Tripartite motif protein 29 (Predicted), isoform CRA_a (Trim29) in Rattus norvegicus

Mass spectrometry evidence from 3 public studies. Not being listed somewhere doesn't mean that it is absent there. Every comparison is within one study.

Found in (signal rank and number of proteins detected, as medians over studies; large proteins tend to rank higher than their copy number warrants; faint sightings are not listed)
- skin — #220 of 780 (1 study)
- submandibular gland — #1400 of 4700 (1 study)
- spinal cord — #3800 of 7100 (1 study)